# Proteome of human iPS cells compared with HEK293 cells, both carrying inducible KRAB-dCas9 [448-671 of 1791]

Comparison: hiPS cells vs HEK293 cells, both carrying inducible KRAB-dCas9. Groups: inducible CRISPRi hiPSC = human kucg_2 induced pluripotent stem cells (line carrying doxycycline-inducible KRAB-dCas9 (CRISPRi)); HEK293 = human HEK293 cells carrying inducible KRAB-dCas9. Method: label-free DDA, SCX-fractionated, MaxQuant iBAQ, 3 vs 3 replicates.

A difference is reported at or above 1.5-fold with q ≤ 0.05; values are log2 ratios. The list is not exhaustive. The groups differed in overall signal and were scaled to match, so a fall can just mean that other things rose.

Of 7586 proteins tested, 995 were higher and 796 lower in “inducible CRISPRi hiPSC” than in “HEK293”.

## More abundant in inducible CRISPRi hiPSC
- GGT1/GGT3P/GGT2P – Glutathione hydrolase 1 proenzyme [P19440] [+4.2, 3/3 agree]
- DNMT3A – DNA (cytosine-5)-methyltransferase 3A [Q9Y6K1] [+4.1, 3/3 agree]
- IDH1 – Isocitrate dehydrogenase [NADP] cytoplasmic [O75874] [+4.1, 3/3 agree]
- CCDC88C – Protein Daple [Q9P219] [+4.1, 3/3 agree]
- LRP1 – Prolow-density lipoprotein receptor-related protein 1 [Q07954] [+4.1, 3/3 agree]
- PDE5A – cGMP-specific 3',5'-cyclic phosphodiesterase [O76074] [+4.1, 3/3 agree]
- PCDH1 – Protocadherin-1 [Q08174] [+4.1, 3/3 agree]
- SALL2 – Sal-like protein 2 [Q9Y467] [+4.0, 3/3 agree]
- B4GALT4 – Beta-1,4-galactosyltransferase 4 [O60513] [+4.0, 3/3 agree]
- AASS – Alpha-aminoadipic semialdehyde synthase, mitochondrial [Q9UDR5] [+4.0, 3/3 agree]
- MRS2 – Magnesium transporter MRS2 homolog, mitochondrial [Q9HD23] [+4.0, 3/3 agree]
- ZEB2 – Zinc finger E-box-binding homeobox 2 [O60315] [+4.0, 2/2 agree]
- TRIOBP – TRIO and F-actin-binding protein [Q9H2D6] [+4.0, 3/3 agree]
- SORBS1 – Sorbin and SH3 domain-containing protein 1 [Q9BX66] [+3.9, 3/3 agree]
- CARMIL1 – F-actin-uncapping protein LRRC16A [Q5VZK9] [+3.9, 3/3 agree]
- BSCL2 – Seipin [Q96G97] [+3.9, 3/3 agree]
- SLC7A8 – Large neutral amino acids transporter small subunit 2 [Q9UHI5] [+3.9, 3/3 agree]
- ATL3 – Atlastin-3 [Q6DD88] [+3.9, 3/3 agree]
- SELENOH – Selenoprotein H [Q8IZQ5] [+3.9, 3/3 agree]
- SALL1 – Sal-like protein 1 [Q9NSC2] [+3.9, 3/3 agree]
- ENO2 – Gamma-enolase [P09104] [+3.9, 3/3 agree]
- PHLDB2 – Pleckstrin homology-like domain family B member 2 [Q86SQ0] [+3.9, 3/3 agree]
- EDIL3 – EGF-like repeat and discoidin I-like domain-containing protein 3 [O43854] [+3.9, 3/3 agree]
- FBN2 – Fibrillin-2 [P35556] [+3.9, 3/3 agree]
- EIF4EBP2 – Eukaryotic translation initiation factor 4E-binding protein 2 [Q13542] [+3.9, 3/3 agree]
- GPX1 – Glutathione peroxidase 1 [P07203] [+3.8, 3/3 agree]
- DPYSL3 – Dihydropyrimidinase-related protein 3 [Q14195] [+3.8, 3/3 agree]
- TRIM21 – E3 ubiquitin-protein ligase TRIM21 [P19474] [+3.8, 3/3 agree]
- ROR2 – Tyrosine-protein kinase transmembrane receptor ROR2 [Q01974] [+3.8, 3/3 agree]
- CAMKV – CaM kinase-like vesicle-associated protein [Q8NCB2] [+3.8, 3/3 agree]
- ATP1A2 – Sodium/potassium-transporting ATPase subunit alpha-2 [P50993] [+3.8, 3/3 agree]
- KLHL7 – Kelch-like protein 7 [Q8IXQ5] [+3.8, 3/3 agree]
- NAV1 – Neuron navigator 1 [Q8NEY1] [+3.8, 3/3 agree]
- TPM1 – Tropomyosin alpha-1 chain [P09493] [+3.8, 3/3 agree]
- RAB34 – Ras-related protein Rab-34 [Q9BZG1] [+3.7, 3/3 agree]
- PLEKHO2 – Pleckstrin homology domain-containing family O member 2 [Q8TD55] [+3.7, 3/3 agree]
- TP53BP1 – TP53-binding protein 1 [Q12888] [+3.7, 3/3 agree]
- RAB25 – Ras-related protein Rab-25 [P57735] [+3.7, 3/3 agree]
- OSBPL10 – Oxysterol-binding protein-related protein 10 [Q9BXB5] [+3.7, 3/3 agree]
- MARCKSL1 – MARCKS-related protein [P49006] [+3.6, 3/3 agree]
- PLCD1 – 1-phosphatidylinositol 4,5-bisphosphate phosphodiesterase delta-1 [P51178] [+3.6, 3/3 agree]
- DHCR24 – Delta(24)-sterol reductase [Q15392] [+3.6, 3/3 agree]
- MME – Neprilysin [P08473] [+3.6, 3/3 agree]
- CEMIP2 – Cell surface hyaluronidase CEMIP2 [Q9UHN6] [+3.6, 3/3 agree]
- SYT6 – Synaptotagmin-6 [Q5T7P8] [+3.6, 3/3 agree]
- ZNF423 – Zinc finger protein 423 [Q2M1K9] [+3.6, 3/3 agree]
- CAV1 – Caveolin-1 [Q03135] [+3.6, 3/3 agree]
- SLC25A29 – Mitochondrial basic amino acids transporter [Q8N8R3] [+3.6, 3/3 agree]
- RUNX1T1 – Protein CBFA2T1 [Q06455] [+3.6, 3/3 agree]
- TMED3 – Transmembrane emp24 domain-containing protein 3 [Q9Y3Q3] [+3.5, 3/3 agree]
- SFRP1 – Secreted frizzled-related protein 1 [Q8N474] [+3.5, 3/3 agree]
- TTC39C – Tetratricopeptide repeat protein 39C [Q8N584] [+3.5, 3/3 agree]
- PLBD1 – Phospholipase B-like 1 [Q6P4A8] [+3.5, 3/3 agree]
- SERPINH1 – Serpin H1 [P50454] [+3.5, 3/3 agree]
- GALNT7 – N-acetylgalactosaminyltransferase 7 [Q86SF2] [+3.5, 3/3 agree]
- MAGED2 – Melanoma-associated antigen D2 [Q9UNF1] [+3.5, 3/3 agree]
- UNC119 – Protein unc-119 homolog A [Q13432] [+3.5, 3/3 agree]
- ZFAND6 – AN1-type zinc finger protein 6 [Q6FIF0] [+3.5, 3/3 agree]
- KIF1A – Kinesin-like protein KIF1A [Q12756] [+3.5, 3/3 agree]
- COQ8B – Atypical kinase COQ8B, mitochondrial [Q96D53] [+3.4, 3/3 agree]
- PAWR – PRKC apoptosis WT1 regulator protein [Q96IZ0] [+3.4, 3/3 agree]
- FAM177A1 – Protein FAM177A1 [Q8N128] [+3.4, 3/3 agree]
- SC5D – Lathosterol oxidase [O75845] [+3.4, 3/3 agree]
- LAMA5 – Laminin subunit alpha-5 [O15230] [+3.4, 3/3 agree]
- MAGED1 – Melanoma-associated antigen D1 [Q9Y5V3] [+3.4, 3/3 agree]
- GPM6B – Neuronal membrane glycoprotein M6-b [Q13491] [+3.4, 3/3 agree]
- DNAH5 – Dynein axonemal heavy chain 5 [Q8TE73] [+3.4, 3/3 agree]
- TRIM5 – Tripartite motif-containing protein 5 [Q9C035] [+3.4, 3/3 agree]
- IMPA2 – Inositol monophosphatase 2 [O14732] [+3.4, 3/3 agree]
- ABHD12 – Lysophosphatidylserine lipase ABHD12 [Q8N2K0] [+3.4, 3/3 agree]
- ZFHX4 – Zinc finger homeobox protein 4 [Q86UP3] [+3.4, 3/3 agree]
- ITGA7 – Integrin alpha-7 [Q13683] [+3.4, 3/3 agree]
- SALL4 – Sal-like protein 4 [Q9UJQ4] [+3.4, 3/3 agree]
- FDFT1 – Squalene synthase [P37268] [+3.4, 3/3 agree]
- SLC38A1 – Sodium-coupled neutral amino acid symporter 1 [Q9H2H9] [+3.4, 3/3 agree]
- CRELD2 – Protein disulfide isomerase CRELD2 [Q6UXH1] [+3.3, 3/3 agree]
- OXLD1 – Oxidoreductase-like domain-containing protein 1 [Q5BKU9] [+3.3, 3/3 agree]
- FBN3 – Fibrillin-3 [Q75N90] [+3.3, 3/3 agree]
- LAD1 – Ladinin-1 [O00515] [+3.3, 3/3 agree]
- LSR – Lipolysis-stimulated lipoprotein receptor [Q86X29] [+3.3, 3/3 agree]
- CDKN2AIPNL – CDKN2AIP N-terminal-like protein [Q96HQ2] [+3.3, 3/3 agree]
- STX3 – Syntaxin-3 [Q13277] [+3.3, 3/3 agree]
- ABRACL – Costars family protein ABRACL [Q9P1F3] [+3.3, 3/3 agree]
- PHLDB1 – Pleckstrin homology-like domain family B member 1 [Q86UU1] [+3.3, 3/3 agree]
- TJP2 – Tight junction protein 2 [Q9UDY2] [+3.3, 3/3 agree]
- ITGA6 – Integrin alpha-6 [P23229] [+3.3, 3/3 agree]
- SLC44A2 – Choline transporter-like protein 2 [Q8IWA5] [+3.3, 3/3 agree]
- IGFBP2 – Insulin-like growth factor-binding protein 2 [P18065] [+3.3, 3/3 agree]
- ZNF483 – Zinc finger protein 483 [Q8TF39] [+3.3, 3/3 agree]
- GATM – Glycine amidinotransferase, mitochondrial [P50440] [+3.3, 3/3 agree]
- GPT2 – Alanine aminotransferase 2 [Q8TD30] [+3.3, 3/3 agree]
- CAVIN1 – Caveolae-associated protein 1 [Q6NZI2] [+3.3, 3/3 agree]
- GLDC – Glycine dehydrogenase (decarboxylating), mitochondrial [P23378] [+3.2, 3/3 agree]
- ARID3B – AT-rich interactive domain-containing protein 3B [Q8IVW6] [+3.2, 3/3 agree]
- TGOLN2 – Trans-Golgi network integral membrane protein 2 [O43493] [+3.2, 3/3 agree]
- GPR107 – Protein GPR107 [Q5VW38] [+3.2, 3/3 agree]
- DPYSL2 – Dihydropyrimidinase-related protein 2 [Q16555] [+3.2, 3/3 agree]
- CALD1 – Caldesmon [Q05682] [+3.2, 3/3 agree]
- SLC4A7 – Sodium bicarbonate cotransporter 3 [Q9Y6M7] [+3.2, 3/3 agree]
- ITGA3 – Integrin alpha-3 [P26006] [+3.2, 3/3 agree]
- FRAS1 – Extracellular matrix organizing protein FRAS1 [Q86XX4] [+3.2, 3/3 agree]
- GSPT2 – Eukaryotic peptide chain release factor GTP-binding subunit ERF3B [Q8IYD1] [+3.2, 3/3 agree]
- RHPN2/RHPN2P1 – Rhophilin-2 [Q8IUC4] [+3.2, 3/3 agree]
- CLU – Clusterin [P10909] [+3.2, 3/3 agree]
- ABHD17B – Alpha/beta hydrolase domain-containing protein 17B [Q5VST6] [+3.1, 3/3 agree]
- EXTL3 – Exostosin-like 3 [O43909] [+3.1, 3/3 agree]
- H1-3 – Histone H1.3 [P16402] [+3.1, 3/3 agree]
- LLGL2 – LLGL scribble cell polarity complex component 2 [Q6P1M3] [+3.1, 3/3 agree]
- CACNA2D2 – Voltage-dependent calcium channel subunit alpha-2/delta-2 [Q9NY47] [+3.1, 3/3 agree]
- ARFGEF1 – Brefeldin A-inhibited guanine nucleotide-exchange protein 1 [Q9Y6D6] [+3.1, 3/3 agree]

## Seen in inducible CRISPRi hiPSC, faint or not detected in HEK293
- HTRA1 – Serine protease HTRA1 [Q92743] [3/3 replicates]
- ADAMTS19 – A disintegrin and metalloproteinase with thrombospondin motifs 19 [Q8TE59] [3/3 replicates]
- MAN1C1 – Mannosyl-oligosaccharide 1,2-alpha-mannosidase IC [Q9NR34] [3/3 replicates]
- PARP12 – Protein mono-ADP-ribosyltransferase PARP12 [Q9H0J9] [3/3 replicates]

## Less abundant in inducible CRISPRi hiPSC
- AGAP3 – Arf-GAP with GTPase, ANK repeat and PH domain-containing protein 3 [Q96P47] [-3.1, 3/3 agree]
- FHL1 – Four and a half LIM domains protein 1 [Q13642] [-3.0, 3/3 agree]
- KIF21B – Kinesin-like protein KIF21B [O75037] [-3.0, 3/3 agree]
- PIBF1 – Progesterone-induced-blocking factor 1 [Q8WXW3] [-3.0, 3/3 agree]
- FOXK2 – Forkhead box protein K2 [Q01167] [-3.0, 3/3 agree]
- TARBP1 – tRNA (guanosine(18)-2'-O)-methyltransferase TARBP1 [Q13395] [-3.0, 3/3 agree]
- HEMK2 – Methyltransferase HEMK2 [Q9Y5N5] [-3.0, 3/3 agree]
- LYPLAL1 – Lysophospholipase-like protein 1 [Q5VWZ2] [-3.0, 3/3 agree]
- DIAPH2 – Protein diaphanous homolog 2 [O60879] [-3.0, 3/3 agree]
- VIM – Vimentin [P08670] [-3.0, 3/3 agree]
- VPS36 – Vacuolar protein-sorting-associated protein 36 [Q86VN1] [-3.0, 3/3 agree]
- PSD3 – PH and SEC7 domain-containing protein 3 [Q9NYI0] [-2.9, 2/2 agree]
- SBDS – Ribosome maturation protein SBDS [Q9Y3A5] [-2.9, 3/3 agree]
- CDC45 – Cell division control protein 45 homolog [O75419] [-2.9, 3/3 agree]
- DNPH1 – 5-hydroxymethyl-dUMP N-hydrolase [O43598] [-2.9, 3/3 agree]
- VRK3 – Serine/threonine-protein kinase VRK3 [Q8IV63] [-2.9, 3/3 agree]
- ABCB10 – ATP-binding cassette sub-family B member 10, mitochondrial [Q9NRK6] [-2.9, 3/3 agree]
- LGALS3 – Galectin-3 [P17931] [-2.9, 3/3 agree]
- HSDL2 – Hydroxysteroid dehydrogenase-like protein 2 [Q6YN16] [-2.9, 3/3 agree]
- SUN2 – SUN domain-containing protein 2 [Q9UH99] [-2.9, 3/3 agree]
- NRDE2 – Nuclear exosome regulator NRDE2 [Q9H7Z3] [-2.9, 3/3 agree]
- IFT56 – Intraflagellar transport protein 56 [A0AVF1] [-2.9, 3/3 agree]
- CAMK1 – Calcium/calmodulin-dependent protein kinase type 1 [Q14012] [-2.8, 3/3 agree]
- TMEM263 – Transmembrane protein 263 [Q8WUH6] [-2.8, 3/3 agree]
- PKN2 – Serine/threonine-protein kinase N2 [Q16513] [-2.8, 3/3 agree]
- LRRC58 – Leucine-rich repeat-containing protein 58 [Q96CX6] [-2.8, 3/3 agree]
- GLUL – Glutamine synthetase [P15104] [-2.8, 3/3 agree]
- PRMT7 – Protein arginine N-methyltransferase 7 [Q9NVM4] [-2.8, 3/3 agree]
- GGPS1 – Geranylgeranyl pyrophosphate synthase [O95749] [-2.8, 3/3 agree]
- RNASET2 – Ribonuclease T2 [O00584] [-2.8, 3/3 agree]
- COMMD2 – COMM domain-containing protein 2 [Q86X83] [-2.8, 3/3 agree]
- ZFP91 – E3 ubiquitin-protein ligase ZFP91 [Q96JP5] [-2.8, 3/3 agree]
- ABCB1 – ATP-dependent translocase ABCB1 [P08183] [-2.8, 3/3 agree]
- FECH – Ferrochelatase, mitochondrial [P22830] [-2.7, 3/3 agree]
- HPRT1 – Hypoxanthine-guanine phosphoribosyltransferase [P00492] [-2.7, 3/3 agree]
- HIRIP3 – HIRA-interacting protein 3 [Q9BW71] [-2.7, 3/3 agree]
- S100A10 – Protein S100-A10 [P60903] [-2.7, 3/3 agree]
- OCRL – Inositol polyphosphate 5-phosphatase OCRL [Q01968] [-2.7, 3/3 agree]
- EDEM3 – ER degradation-enhancing alpha-mannosidase-like protein 3 [Q9BZQ6] [-2.7, 3/3 agree]
- ME1 – NADP-dependent malic enzyme [P48163] [-2.7, 3/3 agree]
- FKBP7 – Peptidyl-prolyl cis-trans isomerase FKBP7 [Q9Y680] [-2.7, 3/3 agree]
- L1CAM – Neural cell adhesion molecule L1 [P32004] [-2.7, 3/3 agree]
- SIRT2 – NAD-dependent protein deacetylase sirtuin-2 [Q8IXJ6] [-2.7, 2/2 agree]
- PRKACB – cAMP-dependent protein kinase catalytic subunit beta [P22694] [-2.7, 3/3 agree]
- USP33 – Ubiquitin carboxyl-terminal hydrolase 33 [Q8TEY7] [-2.7, 3/3 agree]
- CHCHD5 – Coiled-coil-helix-coiled-coil-helix domain-containing protein 5 [Q9BSY4] [-2.7, 3/3 agree]
- SPEN – Msx2-interacting protein [Q96T58] [-2.7, 3/3 agree]
- THTPA – Thiamine-triphosphatase [Q9BU02] [-2.7, 3/3 agree]
- GTF2H2 – General transcription factor IIH subunit 2 [Q13888] [-2.7, 3/3 agree]
- NEK1 – Serine/threonine-protein kinase Nek1 [Q96PY6] [-2.6, 3/3 agree]
- CDK5RAP2 – CDK5 regulatory subunit-associated protein 2 [Q96SN8] [-2.6, 3/3 agree]
- ACOT1/ACOT2 – Acyl-coenzyme A thioesterase 1 [Q86TX2] [-2.6, 3/3 agree]
- KLF3 – Krueppel-like factor 3 [P57682] [-2.6, 3/3 agree]
- REEP3 – Receptor expression-enhancing protein 3 [Q6NUK4] [-2.6, 2/2 agree]
- TRMT13 – tRNA:m(4)X modification enzyme TRM13 homolog [Q9NUP7] [-2.6, 3/3 agree]
- RPS6KB1 – Ribosomal protein S6 kinase beta-1 [P23443] [-2.6, 3/3 agree]
- HDDC2 – 5'-deoxynucleotidase HDDC2 [Q7Z4H3] [-2.6, 3/3 agree]
- ANXA4 – Annexin A4 [P09525] [-2.6, 3/3 agree]
- SEPTIN8 – Septin-8 [Q92599] [-2.6, 3/3 agree]
- HSPA12A – Heat shock 70 kDa protein 12A [O43301] [-2.6, 3/3 agree]
- EXOC6 – Exocyst complex component 6 [Q8TAG9] [-2.6, 3/3 agree]
- DHRS7B – Dehydrogenase/reductase SDR family member 7B [Q6IAN0] [-2.6, 3/3 agree]
- ASDURF – ASNSD1 upstream open reading frame protein [L0R819] [-2.6, 3/3 agree]
- SIL1 – Nucleotide exchange factor SIL1 [Q9H173] [-2.6, 2/2 agree]
- GTF2H3 – General transcription factor IIH subunit 3 [Q13889] [-2.6, 3/3 agree]
- GSTK1 – Glutathione S-transferase kappa 1 [Q9Y2Q3] [-2.6, 3/3 agree]
- MKRN2 – E3 ubiquitin-protein ligase makorin-2 [Q9H000] [-2.5, 3/3 agree]
- MELTF – Melanotransferrin [P08582] [-2.5, 3/3 agree]
- LANCL1 – Glutathione S-transferase LANCL1 [O43813] [-2.5, 3/3 agree]
- IFRD1 – Interferon-related developmental regulator 1 [O00458] [-2.5, 3/3 agree]
- MTMR6 – Phosphatidylinositol-3,5-bisphosphate 3-phosphatase MTMR6 [Q9Y217] [-2.5, 3/3 agree]
- NSMCE2 – E3 SUMO-protein ligase NSE2 [Q96MF7] [-2.5, 3/3 agree]
- DACH1 – Dachshund homolog 1 [Q9UI36] [-2.5, 2/2 agree]
- PTGFRN – Prostaglandin F2 receptor negative regulator [Q9P2B2] [-2.5, 3/3 agree]
- RLIG1 – RNA ligase 1 [Q8N999] [-2.5, 3/3 agree]
- FBXO3 – F-box only protein 3 [Q9UK99] [-2.5, 3/3 agree]
- GPRASP2 – G-protein coupled receptor-associated sorting protein 2 [Q96D09] [-2.5, 3/3 agree]
- EML2 – Echinoderm microtubule-associated protein-like 2 [O95834] [-2.5, 3/3 agree]
- ACAT1 – Acetyl-CoA acetyltransferase, mitochondrial [P24752] [-2.5, 3/3 agree]
- DPCD – Protein DPCD [Q9BVM2] [-2.5, 3/3 agree]
- C1orf50 – Uncharacterized protein C1orf50 [Q9BV19] [-2.5, 3/3 agree]
- RPS6KA5 – Ribosomal protein S6 kinase alpha-5 [O75582] [-2.5, 3/3 agree]
- DUS2 – tRNA-dihydrouridine(20) synthase [NAD(P)+]-like [Q9NX74] [-2.5, 3/3 agree]
- INA – Alpha-internexin [Q16352] [-2.5, 3/3 agree]
- TFDP1 – Transcription factor Dp-1 [Q14186] [-2.4, 3/3 agree]
- POLR3K – DNA-directed RNA polymerase III subunit RPC10 [Q9Y2Y1] [-2.4, 2/2 agree]
- FBRS – Probable fibrosin-1 [Q9HAH7] [-2.4, 3/3 agree]
- ELF2 – ETS-related transcription factor Elf-2 [Q15723] [-2.4, 3/3 agree]
- DCAF6 – DDB1- and CUL4-associated factor 6 [Q58WW2] [-2.4, 3/3 agree]
- RPUSD4 – Pseudouridylate synthase RPUSD4, mitochondrial [Q96CM3] [-2.4, 3/3 agree]
- SPRYD7 – SPRY domain-containing protein 7 [Q5W111] [-2.4, 3/3 agree]
- COL4A1 – Collagen alpha-1(IV) chain [P02462] [-2.4, 3/3 agree]
- KIAA0930 – Uncharacterized protein KIAA0930 [Q6ICG6] [-2.4, 3/3 agree]
- RIOX2 – Ribosomal oxygenase 2 [Q8IUF8] [-2.4, 3/3 agree]
- CYLD – Ubiquitin carboxyl-terminal hydrolase CYLD [Q9NQC7] [-2.4, 3/3 agree]
- PTDSS2 – Phosphatidylserine synthase 2 [Q9BVG9] [-2.4, 3/3 agree]
- JAM3 – Junctional adhesion molecule C [Q9BX67] [-2.4, 3/3 agree]
- ZC3H8 – Zinc finger CCCH domain-containing protein 8 [Q8N5P1] [-2.4, 3/3 agree]
- GCFC2 – Intron Large complex component GCFC2 [P16383] [-2.4, 3/3 agree]
- USP16 – Ubiquitin carboxyl-terminal hydrolase 16 [Q9Y5T5] [-2.4, 3/3 agree]
- MMACHC – Cyanocobalamin reductase / alkylcobalamin dealkylase [Q9Y4U1] [-2.4, 2/2 agree]
- PRNP – Major prion protein [P04156] [-2.4, 2/2 agree]
- OXNAD1 – Oxidoreductase NAD-binding domain-containing protein 1 [Q96HP4] [-2.4, 3/3 agree]
- ZBTB10 – Zinc finger and BTB domain-containing protein 10 [Q96DT7] [-2.4, 3/3 agree]
- RFXANK – DNA-binding protein RFXANK [O14593] [-2.4, 2/2 agree]
- CMSS1 – Protein CMSS1 [Q9BQ75] [-2.4, 3/3 agree]
- PRKCD – Protein kinase C delta type [Q05655] [-2.3, 3/3 agree]
- SASS6 – Spindle assembly abnormal protein 6 homolog [Q6UVJ0] [-2.3, 3/3 agree]
- PTGR2 – Prostaglandin reductase 2 [Q8N8N7] [-2.3, 3/3 agree]
- ZKSCAN1 – Zinc finger protein with KRAB and SCAN domains 1 [P17029] [-2.3, 2/2 agree]